Title: Homo sapiens NOP2 (28S rRNA (cytosine(4447)-C(5))-methyltransferase) [P46087] (entries 1 to 268 of 1074)

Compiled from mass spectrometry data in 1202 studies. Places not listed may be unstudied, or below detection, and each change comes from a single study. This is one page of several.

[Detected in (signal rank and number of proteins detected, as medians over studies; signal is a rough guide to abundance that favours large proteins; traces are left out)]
PSN1 cells — rank 200 of 8900 (1 study)
MDA-MB-435 cells — rank 100 of 2000 (1 study)
KYSE-270 cells — rank 210 of 8300 (1 study)
SNU-C5 cells (Homo sapiens with Escherichia coli) — rank 240 of 9100 (1 study)
LS1034 cells — rank 220 of 7900 (1 study)
SNU-C5 cells — rank 230 of 8000 (1 study)
1BR3-hTERT cells — rank 230 of 7400 (1 study)
cultured breast cell line — rank 250 of 6900 (1 study)
CHP-212 cells — rank 130 of 1900 (1 study)
PEO1 cells — rank 250 of 6300 (1 study)
Flp-In T-REx 293 cells — rank 290 of 8300 (1 study)
KM12 cells — rank 240 of 5500 (2 studies, 180 to 300)
293T cells (Homo sapiens with Severe acute respiratory syndrome coronavirus 2) — rank 280 of 7600 (1 study)
LS180 cells — rank 360 of 11000 (1 study)
1321N1 cells — rank 370 of 11000 (1 study)
H1299 cells — rank 310 of 7300 (3 studies, 150 to 3100)
RD cells (Homo sapiens with Enterovirus A71) — rank 190 of 2600 (1 study)
Huh7 cells (Homo sapiens with MERS coronavirus) — rank 310 of 6900 (1 study)
fibroblasts (Homo sapiens with Human betaherpesvirus 5) — rank 320 of 6900 (1 study)
OV231 cells — rank 330 of 7200 (1 study)
Huh7 cells (Homo sapiens with Severe acute respiratory syndrome coronavirus 2) — rank 310 of 5900 (2 studies, 300 to 310)
pluripotent stem cells — rank 310 of 5600 (1 study)
MEL202 R625G-DEG cells — rank 370 of 7900 (1 study)
TIG-3 cells — rank 350 of 6700 (1 study)
NCI-H23 cells — rank 320 of 5400 (2 studies, 300 to 330)
SU.86.86 cells — rank 380 of 7900 (1 study)
A549 cells (Homo sapiens with Human adenovirus C serotype 5) — rank 320 of 5600 (1 study)
T-REx-293 cells — rank 370 of 7100 (2 studies, 240 to 490)
JHOC-5 cells — rank 360 of 6900 (2 studies, 300 to 430)
SW480 and SW620 cells — rank 260 of 3700 (1 study)
MD55A3 cells — rank 390 of 7700 (1 study)
HSC-6 cells — rank 250 of 3200 (1 study)
HaCaT cells (Homo sapiens with Human alphaherpesvirus 1) — rank 350 of 5800 (1 study)
ovarian clear cell carcinoma cells — rank 360 of 6100 (1 study)
D283 Med cells — rank 450 of 9600 (1 study)
embryoid bodies — rank 390 of 7200 (1 study)
pancreatic cancer cells — rank 370 of 6300 (3 studies, 260 to 2200)
IGROV1 cells — rank 340 of 5200 (1 study)
SW1463 cells — rank 460 of 8600 (1 study)
embryonic stem cells — rank 450 of 7100 (6 studies, 250 to 880)
ES-2 cells — rank 380 of 4800 (1 study)
SiHa cells (Homo sapiens with Human papillomavirus type 16) — rank 340 of 3900 (1 study)
urothelial tumoroids — rank 340 of 3800 (1 study)
SW480 cells — rank 440 of 6500 (9 studies, middle half 430 to 530)
NIH:OVCAR-3 cells — rank 390 of 4900 (1 study)
KM12L4a cells — rank 420 of 5600 (1 study)
RKO cells — rank 410 of 5200 (9 studies, middle half 320 to 690)
Caco-2 cells (Homo sapiens with Severe acute respiratory syndrome coronavirus 2) — rank 400 of 5100 (4 studies, 310 to 680)
CaOV3 cells — rank 400 of 5000 (1 study)
trophectoderm-like cells — rank 530 of 8600 (1 study)
N/TERT-1 keratinocytes — rank 480 of 6900 (1 study)
HMC3 cells — rank 520 of 8100 (2 studies, 480 to 550)
RC-K8 cells — rank 510 of 7800 (1 study)
A375R cells — rank 440 of 5600 (1 study)
cancer cell lines — rank 490 of 6900 (2 studies, 440 to 550)
RCC4 cells — rank 480 of 6300 (1 study)
GP2d cells — rank 470 of 6200 (1 study)
JeKo-1 cells — rank 450 of 5500 (1 study)
RD cells — rank 530 of 7700 (2 studies, 290 to 770)
HEL92.1.7 cells — rank 460 of 5800 (1 study)
MIA PaCa-2 cells — rank 430 of 5100 (11 studies, middle half 340 to 810)
lymphoma cell lines — rank 590 of 9100 (1 study)
HLE-B3 cells — rank 420 of 4600 (1 study)
urothelial cells (Homo sapiens with BK polyomavirus) — rank 540 of 7500 (1 study)
MDA-MB-231-LM2 cells — rank 460 of 5600 (1 study)
cultured cancer cells — rank 570 of 8300 (1 study)
293T cells — rank 460 of 5400 (2 studies, 280 to 640)
osteosarcoma cells — rank 530 of 7100 (1 study)
SIG-M5 cells — rank 480 of 5800 (1 study)
dermal microvascular endothelial cells — rank 520 of 6700 (2 studies, 450 to 590)
KCNR cells — rank 600 of 8700 (1 study)
LNCaP AI cells — rank 520 of 6700 (1 study)
A549-hACE2 cells (Homo sapiens with Severe acute respiratory syndrome coronavirus 2) — rank 530 of 6700 (1 study)
urothelial cells — rank 560 of 7500 (1 study)
H441 cells — rank 570 of 7600 (3 studies, 520 to 1700)
SD-1 cells — rank 490 of 5700 (1 study)
SK-MEL-28 cells — rank 550 of 7000 (2 studies, 530 to 570)
451Lu cells — rank 420 of 4000 (1 study)
UT-7 cells — rank 510 of 5900 (1 study)
Flp-In 293 cells — rank 590 of 7700 (1 study)
gastric cancer cell lines — rank 590 of 7500 (1 study)
PL-21 cells — rank 520 of 5700 (1 study)
A549 cells (Homo sapiens with Influenza A virus) — rank 570 of 7100 (4 studies, 340 to 730)
BPH1 cells — rank 270 of 1600 (1 study)
lymphoblastoid cells — rank 410 of 3600 (2 studies, 390 to 430)
HCT116 cells — rank 500 of 5400 (32 studies, middle half 380 to 660)
A549-hACE2 cells — rank 560 of 6700 (1 study)
SNU-423 cells — rank 560 of 6600 (1 study)
RS4;11 cells — rank 530 of 5800 (1 study)
LNCaP-abl cells — rank 300 of 1900 (1 study)
LPS141 cells — rank 560 of 6600 (1 study)
SCC13 cells — rank 460 of 4400 (1 study)
MUTZ-3 cells — rank 460 of 4200 (1 study)
HFFF2 cells (Homo sapiens with Human betaherpesvirus 5) — rank 580 of 6800 (1 study)
HEK293 Flp-In cells — rank 650 of 8400 (1 study)
stem cell-derived cerebral organoids — rank 530 of 5600 (1 study)
MEG-01 cells — rank 610 of 7300 (2 studies, 490 to 730)
SEM cells — rank 650 of 8100 (1 study)
ML-2 cells — rank 550 of 5800 (1 study)
colon cancer cells — rank 560 of 6100 (1 study)
myocardium — rank 560 of 6000 (1 study)
AC16 cells (Homo sapiens with Severe acute respiratory syndrome coronavirus 2) — rank 480 of 4400 (1 study)
SK-MEL-2 cells — rank 590 of 6600 (1 study)
PLB-985 cells — rank 560 of 5900 (1 study)
A549 cells — rank 580 of 6200 (31 studies, middle half 430 to 830)
HMy2.C1R cells — rank 650 of 7700 (1 study)
CD4+ T cells — rank 530 of 5200 (4 studies, 170 to 830)
C1R cells — rank 350 of 2200 (1 study)
SF188 cells — rank 390 of 2800 (1 study)
KM12SM cells — rank 620 of 6700 (1 study)
2102Ep cells — rank 430 of 3200 (1 study)
KG-1 cells — rank 590 of 6000 (1 study)
proximal tubular epithelial cells — rank 610 of 6400 (1 study)
T2 cells — rank 520 of 4700 (1 study)
giant cell tumor of bone cells — rank 640 of 7000 (1 study)
OMM2.3 cells — rank 440 of 3300 (1 study)
RMG-1 cells — rank 390 of 2500 (1 study)
A673 cells — rank 600 of 5900 (2 studies, 520 to 670)
Panc 10.05 cells — rank 580 of 5500 (1 study)
SW620 cells — rank 550 of 5000 (6 studies, 360 to 1200)
MNT-1 cells — rank 590 of 5800 (2 studies, 450 to 740)
HUVEC-CS cells — rank 600 of 5900 (1 study)
T-ALL cells — rank 690 of 7500 (1 study)
HFFF-TERT fibroblasts (Homo sapiens with Human betaherpesvirus 5) — rank 670 of 7000 (2 studies, 580 to 760)
A375 cells — rank 610 of 5800 (15 studies, middle half 400 to 820)
SCC-25 cells — rank 460 of 3300 (1 study)
OVCAR-3 cells — rank 750 of 8700 (2 studies, 500 to 1000)
SK-N-BE(2) cells (Homo sapiens with Human alphaherpesvirus 3) — rank 610 of 5600 (1 study)
SK-N-SH cells (Homo sapiens with Severe acute respiratory syndrome coronavirus 2) — rank 560 of 4600 (1 study)
tumor pericytes — rank 610 of 5600 (1 study)
ME-1 cells — rank 620 of 5800 (1 study)
tumor — rank 650 of 6200 (1 study)
LM2 cells — rank 710 of 7400 (1 study)
Burkitt lymphoma tumor — rank 580 of 4900 (1 study)
T24 cells — rank 550 of 4400 (4 studies, 360 to 960)
OV81.2 cells — rank 710 of 7200 (1 study)
Huh7 cells — rank 680 of 6500 (14 studies, middle half 440 to 890)
OCI-AML5 cells — rank 640 of 5900 (1 study)
HEK293T cells — rank 590 of 4900 (49 studies, middle half 440 to 900)
PC-3 and PC-3M cells — rank 440 of 2600 (1 study)
QBI-293 cells — rank 710 of 7000 (1 study)
RH36 cells — rank 560 of 4300 (1 study)
KMS-34 cells — rank 590 of 4700 (1 study)
Ewing sarcoma xenograft tumors (Homo sapiens with Mus musculus) — rank 650 of 5600 (1 study)
HAP1 cells — rank 730 of 7000 (12 studies, middle half 520 to 1100)
fibroblasts (Homo sapiens with Murine respirovirus) — rank 750 of 7300 (1 study)
OCI-AML2 cells — rank 640 of 5200 (2 studies, 500 to 780)
U937 cells — rank 650 of 5400 (6 studies, 500 to 1100)
prostate cancer cells — rank 600 of 4500 (4 studies, 390 to 880)
HL-60 cells — rank 600 of 4600 (6 studies, 360 to 3500)
renal proximal tubular epithelial cells (Homo sapiens with BK polyomavirus) — rank 770 of 7500 (1 study)
LM3 cells — rank 640 of 5300 (1 study)
SK-BR-3 cells — rank 660 of 5600 (3 studies, 440 to 990)
MCF7 and T47D cells — rank 780 of 7400 (1 study)
OCI-Ly1 cells — rank 810 of 7900 (1 study)
renal proximal tubular epithelial cells — rank 790 of 7500 (1 study)
LNCaP cells — rank 640 of 5000 (8 studies, middle half 460 to 1000)
prostate tumor orthograft (Homo sapiens with Mus musculus) — rank 490 of 3000 (1 study)
SET-2 cells — rank 700 of 5900 (1 study)
SeAx cells — rank 540 of 3500 (1 study)
HBLAK cells — rank 450 of 2400 (1 study)
ACH-3P cells — rank 470 of 2600 (1 study)
fibroblasts (Homo sapiens with human cytomegalovirus) — rank 750 of 6600 (1 study)
U1 cells (Homo sapiens with Human immunodeficiency virus 1) — rank 740 of 6400 (1 study)
CD8+ CAR-T cells — rank 740 of 6400 (1 study)
HK-2 cells (Homo sapiens with Severe acute respiratory syndrome coronavirus 2) — rank 610 of 4300 (1 study)
JSQ-3 cells — rank 530 of 3300 (1 study)
SUM159PT cells — rank 700 of 5600 (6 studies, 400 to 960)
OVSAHO cells — rank 660 of 5000 (1 study)
induced pluripotent stem cells — rank 810 of 7200 (19 studies, middle half 490 to 980)
H460 cells — rank 660 of 4800 (2 studies, 530 to 790)
KG-1a cells — rank 740 of 6000 (1 study)
KBM-7 cells — rank 830 of 7500 (1 study)
NT2 cells — rank 760 of 6100 (2 studies, 570 to 940)
intrahepatic cholangiocarcinoma cell lines — rank 500 of 2700 (1 study)
WM-266-4 cells — rank 480 of 2500 (1 study)
OCI-AML3 cells — rank 640 of 4300 (3 studies, 490 to 950)
HEK293 cells — rank 740 of 5700 (50 studies, middle half 470 to 930)
Panc-1 cells — rank 750 of 5900 (7 studies, 480 to 1100)
ACHN cells — rank 570 of 3400 (1 study)
NT2-D1 cells — rank 680 of 4800 (1 study)
iPSC-derived cardioids — rank 660 of 4600 (1 study)
SW1990 cells — rank 820 of 7000 (1 study)
LUHMES cells — rank 680 of 4700 (2 studies, 570 to 780)
RPMI-8226 cells — rank 690 of 4900 (3 studies, 560 to 960)
low-grade serous ovarian carcinoma cell lines — rank 730 of 5500 (1 study)
HCCLM3 cells — rank 760 of 5800 (1 study)
HT-29 cells — rank 840 of 7100 (6 studies, 300 to 900)
KM12C cells — rank 820 of 6800 (1 study)
skin tumor — rank 800 of 6500 (1 study)
Hep3B2.1-7 cells — rank 810 of 6600 (1 study)
HT-1080 cells — rank 710 of 5000 (5 studies, 430 to 1600)
urothelial tumor cells — rank 610 of 3700 (1 study)
HEK293T cells (Homo sapiens with Severe acute respiratory syndrome coronavirus 2) — rank 730 of 5200 (1 study)
BE(2)-C cells — rank 750 of 5400 (2 studies, 460 to 1000)
K029A cells — rank 820 of 6600 (1 study)
RERF-LC-KJ cells — rank 580 of 3300 (1 study)
A549 cells (Homo sapiens with Influenza B virus) — rank 740 of 5300 (1 study)
Kasumi-1 cells — rank 680 of 4500 (3 studies, 680 to 2600)
EA.hy926 cells — rank 910 of 7900 (2 studies, 510 to 1300)
THP-1 cells (Homo sapiens with Semliki Forest virus) — rank 720 of 4900 (1 study)
cervical squamous cell carcinoma cells — rank 820 of 6300 (1 study)
EOL-1 cells — rank 790 of 5900 (1 study)
A549-ACE2 cells — rank 760 of 5400 (2 studies, 640 to 880)
Huh7 cells (Homo sapiens with SARS coronavirus) — rank 830 of 6500 (1 study)
CD34+ hematopoietic stem/progenitor cells — rank 860 of 7000 (1 study)
NCI-H1568 cells — rank 880 of 7200 (1 study)
Huh1 cells — rank 800 of 5900 (2 studies, 710 to 890)
AML cells — rank 800 of 5800 (4 studies, 440 to 1200)
TEX cells — rank 860 of 6800 (1 study)
Jurkat cells — rank 810 of 5900 (18 studies, middle half 640 to 1300)
TT cells — rank 960 of 8100 (1 study)
OCI cells — rank 570 of 2900 (1 study)
HFF-1 cells (Homo sapiens with Human betaherpesvirus 5) — rank 760 of 5100 (1 study)
SK-MEL-147 cells — rank 950 of 8000 (1 study)
A549-ACE2 cells (Homo sapiens with Severe acute respiratory syndrome coronavirus 2) — rank 790 of 5400 (2 studies, 630 to 940)
naive pluripotent stem cells — rank 700 of 4300 (1 study)
HBEC3-KT cells — rank 730 of 4600 (1 study)
22Rv1 cells — rank 760 of 5100 (9 studies, middle half 640 to 1800)
Calu-3 cells — rank 930 of 7400 (2 studies, 340 to 1500)
LS174T cells — rank 740 of 4700 (2 studies, 660 to 820)
SUIT-2.028 cells — rank 450 of 1700 (1 study)
WM239A cells — rank 920 of 7200 (1 study)
A549 cells (Homo sapiens with Severe acute respiratory syndrome coronavirus 2) — rank 690 of 4100 (4 studies, 340 to 1300)
H1688 cells — rank 510 of 2200 (1 study)
CHLA-266 cells — rank 570 of 2700 (1 study)
breast cell lines — rank 530 of 2300 (1 study)
bone marrow mesenchymal stem cells — rank 810 of 5500 (2 studies, 670 to 960)
NB1 cells — rank 1000 of 8300 (2 studies, 720 to 1300)
NUGC cells — rank 520 of 2200 (1 study)
MV4-11 cells — rank 880 of 6300 (6 studies, 460 to 1400)
UMRC-2 cells — rank 540 of 2400 (1 study)
foreskin fibroblasts — rank 950 of 7200 (1 study)
MDA-MB-468 cells — rank 840 of 5600 (5 studies, 600 to 2000)
A2780 cells — rank 880 of 6100 (4 studies, 320 to 1400)
glioma stem cells — rank 950 of 7000 (3 studies, 610 to 1300)
HepG2 cells — rank 870 of 5800 (21 studies, middle half 640 to 1100)
hESC-derived organoids — rank 970 of 7200 (1 study)
A1847 cells — rank 760 of 4400 (1 study)
U-87 MG cells — rank 830 of 5200 (4 studies, 330 to 1100)
C-28/I2 cells — rank 710 of 3800 (1 study)
DAOY cells — rank 890 of 5900 (2 studies, 660 to 1100)
luminal progenitor cells — rank 890 of 5800 (1 study)
kidney tubular epithelial cells — rank 1100 of 9200 (1 study)
MCF7-TR cells — rank 420 of 1300 (1 study)
bladder cancer cell lines — rank 820 of 4900 (1 study)
MAST109 cells — rank 1100 of 8700 (1 study)
HEL cells — rank 880 of 5500 (1 study)
A549-ACE2 cells (Homo sapiens with Severe acute respiratory syndrome-related coronavirus) — rank 900 of 5700 (1 study)
mammary xenograft tumor (Homo sapiens with Mus musculus) — rank 1100 of 8100 (1 study)
liver sinusoidal endothelial cells — rank 990 of 6800 (1 study)
EBC-1 cells — rank 1000 of 7100 (1 study)
U2OS cells — rank 850 of 5000 (19 studies, middle half 430 to 1200)
MFM223 and MDA-MB-231 cells — rank 1000 of 6900 (1 study)
BLM cells — rank 1100 of 7700 (1 study)
H4 cells — rank 860 of 5100 (1 study)
C-33 A cells — rank 450 of 1400 (1 study)
DLD-1 cells — rank 750 of 3800 (9 studies, middle half 650 to 920)
H1944 cells — rank 630 of 2700 (1 study)
Ramos cells — rank 820 of 4500 (5 studies, 440 to 2200)
iPSC-derived endothelial cells — rank 1000 of 6700 (1 study)
NB4 cells — rank 860 of 4900 (2 studies, 690 to 1000)
OPM-2 cells — rank 1100 of 8100 (1 study)
HFFF2 cells — rank 1000 of 6700 (1 study)
NCI-H1650 cells — rank 720 of 3300 (1 study)
MKN cells — rank 590 of 2200 (1 study)
HEK293A cells — rank 830 of 4400 (1 study)
MelJuSo cells — rank 900 of 5000 (2 studies, 500 to 1300)